== Slc35d1 (Nucleotide sugar transporter SLC35D1) in Mus musculus [A2AKQ0] ==

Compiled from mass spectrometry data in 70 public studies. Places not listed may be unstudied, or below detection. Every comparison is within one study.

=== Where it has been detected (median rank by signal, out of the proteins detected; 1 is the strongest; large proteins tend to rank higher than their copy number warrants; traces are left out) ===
• Hepa 1-6 cells	#1000 of 4500 (1 study)
• KPK cells	#1700 of 3700 (1 study)
• liver	#2300 of 5700 (49 studies, middle half 1800 to 3200)
• colon epithelial cells	#2300 of 5800 (2 studies, 1600 to 3100)
• gastric epithelial cells	#2100 of 4400 (1 study)
• NIH-3T3 cells	#2600 of 6800 (1 study)
• kidney	#3200 of 6700 (4 studies, 3100 to 5600)
• intestinal epithelial cells	#3600 of 7300 (1 study)
• visceral adipose tissue	#3900 of 8700 (1 study)
• hepatocytes	#3500 of 6600 (3 studies, 1300 to 4000)
• subcutaneous adipose tissue	#4500 of 8700 (1 study)
• spinal cord stem cell cultures	#4300 of 7700 (1 study)
• pancreas	#4300 of 7400 (2 studies, 3300 to 5300)
• colon epithelium (Mus musculus with Citrobacter rodentium)	#4100 of 6300 (1 study)
• B16-F10 cells	#4500 of 7400 (1 study)

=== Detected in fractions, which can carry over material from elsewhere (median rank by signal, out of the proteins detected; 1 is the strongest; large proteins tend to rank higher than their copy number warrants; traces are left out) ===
• liver, cytoplasm	#1400 of 6600 (1 study)
• liver, membranes	#1000 of 3500 (1 study)

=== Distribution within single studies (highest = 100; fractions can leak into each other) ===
• liver 100, kidney 22, brain 6
• liver 100, kidney 36, brain 14

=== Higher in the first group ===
• Elp3 knockout vs control, both DMSO [mouse EPP2 pancreatic cancer cells with doxycycline-induced Cas9]: 1.9x (n=5)
• Ctu1 knockout vs control, both with 50 nM rapamycin [mouse EPP2 pancreatic cancer cells with doxycycline-induced Cas9]: 2.2x (n=5)
• Elp3 knockout vs control, both with 50 nM rapamycin [mouse EPP2 pancreatic cancer cells with doxycycline-induced Cas9]: 3x (n=5)
• 50 nM rapamycin (40 h) vs DMSO in Ctu1 knockout cells [mouse EPP2 pancreatic cancer cells with doxycycline-induced Cas9]: 2x (n=5)
• 50 nM rapamycin (40 h) vs DMSO in Elp3 knockout cells [mouse EPP2 pancreatic cancer cells with doxycycline-induced Cas9]: 1.8x (n=5)
• 4 weeks vs 1 week of age [kidney of C57BL/6J mice]: 2.8x (n=10)
• hepatocyte-specific HyD-LIR-Venus expression (Alb-Cre) vs HyD-LIR flox/flox control without Cre [livers of 5-week-old HyD-LIR flox/flox mice]: 3.7x
• hepatocyte Tsc1 knockout with RagA GTP vs wild type [livers of adult female mice after 24 h fasting]: 1.7x (n=4)
• hepatocyte-specific Atg7 knockout vs control [cytoplasmic fraction of livers from 3-month-old C57BL/6 mice]: 6.3x
• hepatocyte Atg7 knockout with p62 S351A vs control [cytoplasmic fraction of livers from 3-month-old C57BL/6 mice]: 4.1x
• hepatocyte Atg7 knockout with p62 T352A vs control [cytoplasmic fraction of livers from 3-month-old C57BL/6 mice]: 2.5x
• HCC recurrence vs no recurrence [distant normal liver tissue of mice with hepatocellular carcinoma]: 1.7x (n=7)

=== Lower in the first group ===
• Citrobacter rodentium infection (14 days) vs uninfected, in epithelial Dhps-deleted mice [isolated colonic epithelial cells of mice]: 5.9x (n=3)
• advanced NASH (fibrotic) vs normal [liver of mice]: 1.7x (n=8)
• p62 T352A knock-in vs p62 wild type, both with hepatocyte Atg7 knockout [cytoplasmic fraction of livers from 3-month-old C57BL/6 mice]: 2.6x
• treated vs untreated [proximal colon of mice]: 2.5x (n=8)

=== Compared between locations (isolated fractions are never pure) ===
• liver vs brain [Mus musculus]: 18x higher (n=2)
• liver vs brain [Mus musculus]: 7.3x higher (n=2)